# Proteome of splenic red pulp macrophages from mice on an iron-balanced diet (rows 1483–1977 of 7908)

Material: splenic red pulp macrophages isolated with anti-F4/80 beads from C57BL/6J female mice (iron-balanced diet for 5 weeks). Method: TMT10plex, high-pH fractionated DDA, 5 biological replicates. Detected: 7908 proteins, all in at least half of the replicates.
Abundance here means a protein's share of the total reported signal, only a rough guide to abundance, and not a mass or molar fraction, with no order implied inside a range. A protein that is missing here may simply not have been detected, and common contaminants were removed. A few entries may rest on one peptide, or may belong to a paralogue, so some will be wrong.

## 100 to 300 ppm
symbol,description
A0A140T8V3,Protein Vdac3-ps1
Abcd1,ATP-binding cassette sub-family D member 1
Abcf2,ATP-binding cassette sub-family F member 2
Abcg3,ATP-binding cassette sub-family G member 3
Acad8,"Acyl-Coenzyme A dehydrogenase family, member 8"
Acap1,"Arf-GAP with coiled-coil, ANK repeat and PH domain-containing protein 1"
Acat2,"Acetyl-CoA acetyltransferase, cytosolic"
Actc1,"Actin, alpha cardiac muscle 1"
Actg1,"Actin, cytoplasmic 2"
Acyp1,Acylphosphatase
Ada,Adenosine deaminase
Adam10,Disintegrin and metalloproteinase domain-containing protein 10
Adgre1,Adhesion G protein-coupled receptor E1
Ado,2-aminoethanethiol dioxygenase
Agk,"Acylglycerol kinase, mitochondrial"
Ago1,Protein argonaute-1
Ahcyl1,S-adenosylhomocysteine hydrolase-like protein 1
Ahcyl2,Adenosylhomocysteinase
AI607873,Protein AI607873
Aimp1,Aminoacyl tRNA synthase complex-interacting multifunctional protein 1
Ak3,"GTP:AMP phosphotransferase AK3, mitochondrial"
Aldh16a1,Aldehyde dehydrogenase family 16 member A1
Aldh1b1,"Aldehyde dehydrogenase X, mitochondrial"
Alg5,Dolichyl-phosphate beta-glucosyltransferase
Alox12,Arachidonate 12-lipoxygenase
Alox5ap,Arachidonate 5-lipoxygenase-activating protein
Anapc1,Anaphase-promoting complex subunit 1
Ano6,Anoctamin-6
Ap1b1,AP-1 complex subunit beta-1
Ap2s1,AP-2 complex subunit sigma
Apex1,DNA repair nuclease/redox regulator APEX1
Apobec3,DNA dC->dU-editing enzyme APOBEC-3
Apool,MICOS complex subunit Mic27
Arfgef1,Brefeldin A-inhibited guanine nucleotide-exchange protein 1
Arid1a,AT-rich interactive domain-containing protein 1A
Arih1,E3 ubiquitin-protein ligase ARIH1
Arl6ip5,PRA1 family protein 3
Armc8,"Armadillo repeat containing 8, isoform CRA_b"
As3mt,Arsenite methyltransferase
Ascc3,Activating signal cointegrator 1 complex subunit 3
Ate1,Arginyl-tRNA--protein transferase 1
Atg16l1,Autophagy-related protein 16-1
Atg3,Ubiquitin-like-conjugating enzyme ATG3
Atg7,Ubiquitin-like modifier-activating enzyme ATG7
Atp11c,Phospholipid-transporting ATPase
Atp5mc2,"ATP synthase F(0) complex subunit C2, mitochondrial"
Atp6v0a1,V-type proton ATPase subunit a
Atp6v0d1,V-type proton ATPase subunit d 1
Atp6v1d,V-type proton ATPase subunit D
Atxn10,Ataxin-10
Aup1,Lipid droplet-regulating VLDL assembly factor AUP1
Bag1,BAG family molecular chaperone regulator 1
Bcat2,"Branched-chain-amino-acid aminotransferase, mitochondrial"
Bin1,Myc box-dependent-interacting protein 1
Btaf1,Protein Btaf1
Btf3,Transcription factor BTF3
C2cd5,C2 domain-containing protein 5
Camk1d,Calcium/calmodulin-dependent protein kinase type 1D
Capn7,Calpain-7
Caprin1,Caprin-1
Capza2,F-actin-capping protein subunit alpha-2
Card11,Caspase recruitment domain-containing protein 11
Cbfb,Core-binding factor subunit beta
Cbr1,Carbonyl reductase 1
Cbx3,Chromobox protein homolog 3
Ccz1,Vacuolar fusion protein CCZ1 homolog
Cd1d1,Antigen-presenting glycoprotein CD1d1
Cd2ap,CD2-associated protein
Cd84,SLAM family member 5
Cdc16,"CDC16 cell division cycle 16 homolog (S. cerevisiae), isoform CRA_e"
Cdc42bpb,Serine/threonine-protein kinase MRCK beta
Cdipt,CDP-diacylglycerol--inositol 3-phosphatidyltransferase
Cdkn2aip,CDKN2A-interacting protein
Celf2,CUGBP Elav-like family member 2
Chchd3,MICOS complex subunit Mic19
Chdh,"Choline dehydrogenase, mitochondrial"
Cherp,Calcium homeostasis endoplasmic reticulum protein
Chm,Rab proteins geranylgeranyltransferase component A 1
Chn2,Beta-chimaerin
Ckb,Creatine kinase B-type
Cnbp,CCHC-type zinc finger nucleic acid binding protein
Cnot10,CCR4-NOT transcription complex subunit 10
Cops2,COP9 signalosome complex subunit 2
Cops4,COP9 signalosome complex subunit 4
Cops6,COP9 signalosome complex subunit 6
Cpsf3,Cleavage and polyadenylation specificity factor subunit 3
Cpsf3l,Integrator complex subunit 11
Crkl,Crk-like protein
Cryzl1,Quinone oxidoreductase-like protein 1
Csnk2a1,Casein kinase II subunit alpha
Cstb,Cystatin-B
Cstf1,Cleavage stimulation factor subunit 1
Ctc1,CST complex subunit CTC1
Ctps1,CTP synthase 1
Ctsa,Carboxypeptidase
Ctsg,Cathepsin G
Ctsw,Cathepsin W
Cttn,Src substrate cortactin
Cutc,Copper homeostasis protein cutC homolog
Cwf19l1,CWF19-like protein 1
Cyba,Cytochrome b-245 light chain
Cybc1,Cytochrome b-245 chaperone 1
Cyria,CYFIP-related Rac1 interactor A
Cyth4,Cytohesin 4
Daglb,Diacylglycerol lipase-beta
Dazap1,"DAZ associated protein 1, isoform CRA_b"
Ddt,D-dopachrome decarboxylase
Ddx27,Probable ATP-dependent RNA helicase DDX27
Ddx39a,ATP-dependent RNA helicase DDX39A
Def6,Differentially-expressed in FDCP 6
Dennd4b,DENN domain-containing protein 4B
Dgkz,Diacylglycerol kinase
Dhfr,Dihydrofolate reductase
Dhrs4,Dehydrogenase/reductase SDR family member 4
Dhrs7,Dehydrogenase/reductase SDR family member 7
Dhx16,"DEAH (Asp-Glu-Ala-His) box polypeptide 16, isoform CRA_a"
Dhx30,Putative ATP-dependent RNA helicase DHX30
Dhx36,ATP-dependent DNA/RNA helicase DHX36
Dhx8,ATP-dependent RNA helicase DHX8
Diaph2,Protein diaphanous homolog 2
Dok2,Docking protein 2
Dpf2,Zinc finger protein ubi-d4
Drg1,Developmentally-regulated GTP-binding protein 1
Dtx3l,E3 ubiquitin-protein ligase DTX3L
Dync1li1,Cytoplasmic dynein 1 light intermediate chain 1
Eci2,"Enoyl-CoA delta isomerase 2, mitochondrial"
Eefsec,Selenocysteine-specific elongation factor
Eif3f,Eukaryotic translation initiation factor 3 subunit F
Eif4a2,Eukaryotic initiation factor 4A-II
Elavl1,ELAV-like protein 1
Eloa,Elongin-A
Elp2,Elongator complex protein 2
Elp3,Elongator complex protein 3
Enoph1,Enolase-phosphatase E1
Erlin1,Erlin-1
Esyt2,Extended synaptotagmin-2
Exoc1,Exocyst complex component 1
Exoc3,Exocyst complex component 3
Fabp4,"Fatty acid-binding protein, adipocyte"
Fcho2,F-BAR domain only protein 2
Fdxr,"NADPH:adrenodoxin oxidoreductase, mitochondrial"
Fen1,Flap endonuclease 1
Fes,Tyrosine-protein kinase
Fgd2,"FYVE, RhoGEF and PH domain-containing protein 2"
Fgr,Tyrosine-protein kinase Fgr
Fnbp4,Formin binding protein 4
Fscn1,Fascin
Fxr1,RNA-binding protein FXR1
Fyco1,FYVE and coiled-coil domain-containing protein 1
G3X9L6,
Gaa,Lysosomal alpha-glucosidase
Galk1,Galactokinase
Galnt2,Polypeptide N-acetylgalactosaminyltransferase 2
Gatad2a,Transcriptional repressor p66 alpha
Gatm,"Glycine amidinotransferase, mitochondrial"
Gbp2,Guanylate-binding protein 2
Gclc,Glutamate--cysteine ligase catalytic subunit
Gimap9,GTPase IMAP family member 9
Glipr2,Golgi-associated plant pathogenesis-related protein 1
Glo1,Lactoylglutathione lyase
Gltp,Glycolipid transfer protein
Gnai2,Guanine nucleotide-binding protein G(i) subunit alpha-2
Gnas,Guanine nucleotide-binding protein G(s) subunit alpha isoforms short
Gnl3,Guanine nucleotide-binding protein-like 3
Gnpat,Dihydroxyacetone phosphate acyltransferase
Gnpda2,Glucosamine-6-phosphate deaminase 2
Gns,N-acetylglucosamine-6-sulfatase
Golga4,Golgin subfamily A member 4
Gorasp2,"Golgi reassembly stacking protein 2, isoform CRA_d"
Gpd1l,Glycerol-3-phosphate dehydrogenase 1-like protein
Gphn,Gephyrin
Gps1,COP9 signalosome complex subunit 1
Gpx4,"Phospholipid hydroperoxide glutathione peroxidase, mitochondrial"
Grk6,G protein-coupled receptor kinase 6
Gspt1,Eukaryotic peptide chain release factor GTP-binding subunit ERF3A
Gstm1,Glutathione S-transferase Mu 1
Gtf3c1,General transcription factor 3C polypeptide 1
Gtf3c4,General transcription factor 3C polypeptide 4
Gtpbp1,GTP-binding protein 1
Gzma,Granzyme A
H1-4,Histone H1.4
H6pd,GDH/6PGL endoplasmic bifunctional protein
Hars2,"Histidine--tRNA ligase, mitochondrial"
Hdac2,Histone deacetylase
Hebp1,Heme-binding protein 1
Hexa,Beta-hexosaminidase subunit alpha
Hgs,Hepatocyte growth factor-regulated tyrosine kinase substrate
Hist2h4,Histone H4
Hmbs,Porphobilinogen deaminase
Hmox2,Heme oxygenase 2
Hnrnph1,Heterogeneous nuclear ribonucleoprotein H
Hnrnph2,Heterogeneous nuclear ribonucleoprotein H2
Hnrnph3,"MCG11326, isoform CRA_b"
Hnrnpll,Heterogeneous nuclear ribonucleoprotein L-like
Hsd11b1,11-beta-hydroxysteroid dehydrogenase 1
Htatsf1,17S U2 SnRNP complex component HTATSF1
Ints1,Integrator complex subunit 1
Ints7,Integrator complex subunit 7
Itga9,Integrin alpha-9
Itprip,"Inositol 1,4,5-trisphosphate receptor-interacting protein"
Itsn1,Intersectin-1
Kbtbd11,Kelch repeat and BTB domain-containing protein 11
Kif21b,Kinesin-like protein KIF21B
Kin,DNA/RNA-binding protein KIN17
Krr1,KRR1 small subunit processome component homolog
Lamp2,Lysosome-associated membrane glycoprotein 2
Lck,Tyrosine-protein kinase
Lcp2,Lymphocyte cytosolic protein 2
Ldhb,L-lactate dehydrogenase B chain
Lig1,DNA ligase
Lig3,DNA ligase
Lima1,LIM domain and actin-binding protein 1
Lpcat2,Lysophosphatidylcholine acyltransferase 2
Lrrk1,Leucine-rich repeat serine/threonine-protein kinase 1
Lrrk2,Leucine-rich repeat serine/threonine-protein kinase 2
Lsm2,U6 snRNA-associated Sm-like protein LSm2
Ly75,Lymphocyte antigen 75
Lyst,"Lysosomal trafficking regulator, isoform CRA_a"
Magohb,Mago nashi protein
Malt1,Mucosa-associated lymphoid tissue lymphoma translocation protein 1 homolog
Man2b2,Epididymis-specific alpha-mannosidase
Map4k1,Mitogen-activated protein kinase kinase kinase kinase 1
Map7d1,MAP7 domain-containing protein 1
Mccc2,"Methylcrotonoyl-CoA carboxylase beta chain, mitochondrial"
Mertk,Tyrosine-protein kinase Mer
Mesd,LRP chaperone MESD
Mettl7a1,"MCG20149, isoform CRA_a"
Mmrn1,Multimerin-1
Mob1b,MOB kinase activator 1B
Morc3,MORC family CW-type zinc finger protein 3
Mri1,Methylthioribose-1-phosphate isomerase
Mrpl37,Large ribosomal subunit protein mL37
Mta1,Metastasis-associated protein MTA1
Mtarc2,Mitochondrial amidoxime reducing component 2
Mtco2,Cytochrome c oxidase subunit 2
Mtdh,Protein LYRIC
Mylk,"Myosin light chain kinase, smooth muscle"
Myo1c,Unconventional myosin-Ic
Naa25,"N-alpha-acetyltransferase 25, NatB auxiliary subunit"
Naaa,N-acylethanolamine-hydrolyzing acid amidase
Nadk2,"NAD kinase 2, mitochondrial"
Nap1l4,Nucleosome assembly protein 1-like 4
Napg,Gamma-soluble NSF attachment protein
Nat10,RNA cytidine acetyltransferase
Naxd,ATP-dependent (S)-NAD(P)H-hydrate dehydratase
Nbas,Protein Nbas
Ncapd2,Condensin complex subunit 1
Nck1,Cytoplasmic protein NCK1
Ncoa5,Nuclear receptor coactivator 5
Ndufa10,"NADH dehydrogenase [ubiquinone] 1 alpha subcomplex subunit 10, mitochondrial"
Ndufs2,"NADH dehydrogenase [ubiquinone] iron-sulfur protein 2, mitochondrial"
Necap2,Adaptin ear-binding coat-associated protein 2
Nelfb,Negative elongation factor B
Nfs1,Cysteine desulfurase
Ngly1,Peptide-N(4)-(N-acetyl-beta-glucosaminyl)asparagine amidase
Nif3l1,NIF3-like protein 1
Nlrx1,NLR family member X1
Nmt1,Glycylpeptide N-tetradecanoyltransferase 1
Nqo2,Ribosyldihydronicotinamide dehydrogenase [quinone]
Nt5c3b,7-methylguanosine phosphate-specific 5'-nucleotidase
Nup188,Nucleoporin NUP188
Nup54,Nuclear pore complex protein Nup54
Oga,Protein O-GlcNAcase
Osbpl9,Oxysterol-binding protein-related protein 9
Otub1,Ubiquitin thioesterase OTUB1
Otulinl,Inactive ubiquitin thioesterase OTULINL
Oxr1,Oxidation resistance protein 1
Oxsr1,Serine/threonine-protein kinase OSR1
Pabpc4,Polyadenylate-binding protein
Pacs1,Phosphofurin acidic cluster sorting protein 1
Paf1,RNA polymerase II-associated factor 1 homolog
Pak1,Serine/threonine-protein kinase PAK 1
Pak1ip1,p21-activated protein kinase-interacting protein 1
Pan2,PAN2-PAN3 deadenylation complex catalytic subunit Pan2
Parp9,Protein mono-ADP-ribosyltransferase PARP9
Pcbd2,Pterin-4-alpha-carbinolamine dehydratase 2
Pcbp1,Poly(rC)-binding protein 1
Pctp,Phosphatidylcholine transfer protein
Pcyt1a,Choline-phosphate cytidylyltransferase A
Pcyt2,Ethanolamine-phosphate cytidylyltransferase
Pdcd6,Programmed cell death protein 6
Pde5a,Phosphodiesterase
Pdhx,"Pyruvate dehydrogenase protein X component, mitochondrial"
Pdk3,Pdk3 protein
Pdlim1,PDZ and LIM domain protein 1
Pdlim5,PDZ and LIM domain protein 5
Pdxdc1,"MCG129810, isoform CRA_c"
Pfkfb3,Protein Pfkfb3
Phf5a,PHD finger-like domain-containing protein 5A
Phpt1,14 kDa phosphohistidine phosphatase
Pik3c3,Phosphatidylinositol 3-kinase
Pik3cb,"Phosphatidylinositol 4,5-bisphosphate 3-kinase catalytic subunit beta isoform"
Pikfyve,1-phosphatidylinositol 3-phosphate 5-kinase
Pip4k2c,Phosphatidylinositol 5-phosphate 4-kinase type-2 gamma
Pitpnb,Phosphatidylinositol transfer protein beta isoform
Pitpnm1,Membrane-associated phosphatidylinositol transfer protein 1
Pla2g7,Platelet-activating factor acetylhydrolase
Pld4,5'-3' exonuclease PLD4
Plod1,"Procollagen-lysine,2-oxoglutarate 5-dioxygenase 1"
Plrg1,Pleiotropic regulator 1
Pmpcb,Mitochondrial-processing peptidase subunit beta
Pold3,DNA polymerase delta subunit 3
Polr1a,DNA-directed RNA polymerase I subunit RPA1
Ppa1,Inorganic pyrophosphatase
Ppa2,"Inorganic pyrophosphatase 2, mitochondrial"
Ppfibp2,Liprin-beta-2
Ppif,"Peptidyl-prolyl cis-trans isomerase F, mitochondrial"
Ppih,Peptidyl-prolyl cis-trans isomerase
Ppil2,RING-type E3 ubiquitin-protein ligase PPIL2
Ppip5k2,Inositol hexakisphosphate and diphosphoinositol-pentakisphosphate kinase 2
Ppox,Protoporphyrinogen oxidase
Ppp1r18,Phostensin
Ppp1r21,Protein phosphatase 1 regulatory subunit 21
Ppp1r7,Protein phosphatase 1 regulatory subunit 7
Ppp1r8,Nuclear inhibitor of protein phosphatase 1
Ppp3ca,Protein phosphatase 3 catalytic subunit alpha
Ppp3r1,Calcineurin subunit B type 1
Ppt1,Palmitoyl-protein thioesterase 1
Pqbp1,Polyglutamine-binding protein 1
Preb,"Prolactin regulatory element binding, isoform CRA_c"
Prg2,Bone marrow proteoglycan
Prkacb,cAMP-dependent protein kinase catalytic subunit beta
Prkar2b,cAMP-dependent protein kinase type II-beta regulatory subunit
Prkdc,DNA-dependent protein kinase catalytic subunit
Prpf3,U4/U6 small nuclear ribonucleoprotein Prp3
Prpsap1,"MCG6846, isoform CRA_c"
Prpsap2,Phosphoribosyl pyrophosphate synthase-associated protein 2
Prxl2b,Prostamide/prostaglandin F synthase
Psap,Prosaposin
Psma2,Proteasome subunit alpha type-2
Psma5,Proteasome subunit alpha type
Psmb10,Proteasome subunit beta type-10
Psmd14,26S proteasome non-ATPase regulatory subunit 14
Psmd4,26S proteasome non-ATPase regulatory subunit 4
Psmd8,26S proteasome non-ATPase regulatory subunit 8
Psme2,"MCG22048, isoform CRA_a"
Psmg2,Proteasome assembly chaperone 2
Ptges3,Prostaglandin E synthase 3
Ptpn2,Tyrosine-protein phosphatase non-receptor type 2
Ptpn23,Tyrosine-protein phosphatase non-receptor type 23
Ptprj,Receptor-type tyrosine-protein phosphatase eta
Ptrh2,"Peptidyl-tRNA hydrolase 2, mitochondrial"
Purb,Transcriptional regulator protein Pur-beta
Pus7,Pseudouridylate synthase 7 homolog
Rab27a,"RAB27A, member RAS oncogene family, isoform CRA_a"
Rab3gap2,Rab3 GTPase-activating protein non-catalytic subunit
Rab43,"RIKEN cDNA 1810048P08, isoform CRA_c"
Rab44,Ras-related protein Rab-44
Rabep2,Rab GTPase-binding effector protein 2
Rabggta,Geranylgeranyl transferase type-2 subunit alpha
Rad21,Double-strand-break repair protein rad21 homolog
Rad23a,UV excision repair protein RAD23 homolog A
Rad23b,UV excision repair protein RAD23 homolog B
Rae1,mRNA export factor
Ralbp1,RalA-binding protein 1
Ralgapa1,Ral GTPase-activating protein subunit alpha-1
Ralgapb,Ral GTPase-activating protein subunit beta
Rap1b,RAS related protein 1b
Rasal3,"MCG125477, isoform CRA_a"
Rassf2,Ras association domain-containing protein 2
Rbm26,RNA-binding protein 26
Rbm6,Protein Rbm6
Retnlg,Resistin-like gamma
Rfc4,Replication factor C subunit 4
Rftn1,Raftlin
Rgs14,Regulator of G-protein signaling 14
Rheb,GTP-binding protein Rheb
Rhoa,Ras family member A
Riox2,Ribosomal oxygenase 2
Ripk1,Receptor-interacting serine/threonine-protein kinase 1
Rnasel,2-5A-dependent ribonuclease
Rnf40,E3 ubiquitin-protein ligase BRE1B
Rngtt,mRNA-capping enzyme
Rpia,Ribose-5-phosphate isomerase
Rpl10,60S ribosomal protein L10
Rpl10a,Ribosomal protein
Rpl21,Large ribosomal subunit protein eL21
Rpl30,Large ribosomal subunit protein eL30
Rpl31,Large ribosomal subunit protein eL31
Rpl36a,Large ribosomal subunit protein eL42
Rps20,Small ribosomal subunit protein uS10
Rps21,Small ribosomal subunit protein eS21
Rps23,Small ribosomal subunit protein uS12
Rps26,Small ribosomal subunit protein eS26
Rps6ka5,Ribosomal protein S6 kinase alpha-5
Rps8,Small ribosomal subunit protein eS8
Rptor,Regulatory-associated protein of mTOR
Rrp12,RRP12-like protein
Rsl1d1,Ribosomal L1 domain-containing protein 1
S100a8,Protein S100-A8
Scyl2,SCY1-like protein 2
Sdf2l1,Stromal cell-derived factor 2-like protein 1
Sec22b,Vesicle-trafficking protein SEC22b
Sec23a,Protein transport protein Sec23A
Sec23b,Protein transport protein Sec23B
Sec62,Translocation protein SEC62
Sepsecs,O-phosphoseryl-tRNA(Sec) selenium transferase
Sept11,Septin-11
Setx,Probable helicase senataxin
Sh3bgrl,Adapter Sh3bgrl
Shtn1,Shootin-1
Skic2,Superkiller complex protein 2
Skic8,Superkiller complex protein 8
Skp1,"MCG3634, isoform CRA_b"
Slc12a7,Solute carrier family 12 member 7
Slc25a13,"Electrogenic aspartate/glutamate antiporter SLC25A13, mitochondrial"
Slc4a1ap,Protein Slc4a1ap
Smarcc1,SWI/SNF complex subunit SMARCC1
Smarcd2,SWI/SNF-related matrix-associated actin-dependent regulator of chromatin subfamily D member 2
Snap23,Synaptosomal-associated protein
Snrpa,U1 small nuclear ribonucleoprotein A
Snrpa1,U2 small nuclear ribonucleoprotein A'
Snw1,SNW domain-containing protein 1
Snx9,Sorting nexin-9
Spcs2,Signal peptidase complex subunit 2
Spcs3,Signal peptidase complex subunit 3
Spg11,Spatacsin
Spta1,"Spectrin alpha chain, erythrocytic 1"
Sptb,"Spectrin beta chain, erythrocytic"
Srm,Spermidine synthase
Srp68,Signal recognition particle subunit SRP68
Srsf10,Serine/arginine-rich-splicing factor 10
Ssr4,"Signal sequence receptor, delta, isoform CRA_b"
Ssrp1,FACT complex subunit SSRP1
Stag1,Cohesin subunit SA-1
Stk17b,Serine/threonine-protein kinase 17B
Stk24,Mammalian sterile twenty 3 kinase
Stk3,Serine/threonine-protein kinase 3
Stmn1,Stathmin
Stt3b,Dolichyl-diphosphooligosaccharide--protein glycosyltransferase subunit STT3B
Stx7,Syntaxin 7
Stxbp3,Syntaxin-binding protein 3
Surf6,Surfeit locus protein 6
Syap1,Synapse-associated protein 1
Tars2,"Threonine--tRNA ligase, mitochondrial"
Tbc1d1,TBC1 domain family member 1
Tbc1d4,TBC1 domain family member 4
Tbce,Tubulin-specific chaperone E
Tbck,TBC domain-containing protein kinase-like protein
Thoc5,THO complex subunit 5 homolog
Thumpd1,THUMP domain-containing protein 1
Thyn1,Thymocyte nuclear protein 1
Tlr9,Toll-like receptor 9
Tm9sf3,Transmembrane 9 superfamily member 3
Tm9sf4,Transmembrane 9 superfamily member 4
Tmem43,Transmembrane protein 43
Tmx3,Protein disulfide-isomerase TMX3
Tnfaip8,Tumor necrosis factor alpha-induced protein 8
Tnpo3,Transportin-3
Tomm70,Mitochondrial import receptor subunit TOM70
Tp53bp1,TP53-binding protein 1
Tpm1,Tropomyosin alpha-1 chain
Traf2,TNF receptor-associated factor 2
Trappc12,Trafficking protein particle complex subunit 12
Trim14,Tripartite motif-containing protein 14
Trnt1,"CCA tRNA nucleotidyltransferase 1, mitochondrial"
Tsnax,Translin-associated protein X
Tsr1,Pre-rRNA-processing protein TSR1 homolog
Ttc38,Tetratricopeptide repeat protein 38
Ttll12,Tubulin--tyrosine ligase-like protein 12
Tuba4a,Tubulin alpha-4A chain
Tubb1,Tubulin beta-1 chain
Tubb5,Tubulin beta-5 chain
Twf1,Twinfilin-1
Txnl1,Thioredoxin-like protein 1
Ubap2l,Ubiquitin-associated protein 2-like
Ubash3a,Ubiquitin-associated and SH3 domain-containing protein A
Ube2h,Ubiquitin-conjugating enzyme E2 H
Ubxn7,UBX domain-containing protein 7
Uchl5,Ubiquitin carboxyl-terminal hydrolase isozyme L5
Uckl1,Uridine-cytidine kinase-like 1
Unc45a,Protein unc-45 homolog A
Upf2,Regulator of nonsense transcripts 2
Usp25,Ubiquitin carboxyl-terminal hydrolase 25
Utp15,U3 small nucleolar RNA-associated protein 15 homolog
Uvrag,UV radiation resistance-associated protein
Vapb,"Vesicle-associated membrane protein, associated protein B and C"
Vps26b,Vacuolar protein sorting-associated protein 26B
Vps29,Vacuolar protein sorting-associated protein 29
Vps33a,Vacuolar protein sorting-associated protein 33A
Vps52,Vacuolar protein sorting-associated protein 52 homolog
Vrk3,Inactive serine/threonine-protein kinase VRK3
Vwa8,von Willebrand factor A domain-containing protein 8
Was,Actin nucleation-promoting factor WAS
Wdr48,WD repeat-containing protein 48
Wdr76,WD repeat-containing protein 76
Xab2,Pre-mRNA-splicing factor SYF1
Xrcc5,X-ray repair cross-complementing protein 5
Xrcc6,X-ray repair cross-complementing protein 6
Ywhab,14-3-3 protein beta/alpha
Zcchc11,Terminal uridylyltransferase 4
Zcchc6,Terminal uridylyltransferase 7
Zfr,Zinc finger RNA-binding protein
Zmynd8,Protein Zmynd8
Zpr1,Zinc finger protein ZPR1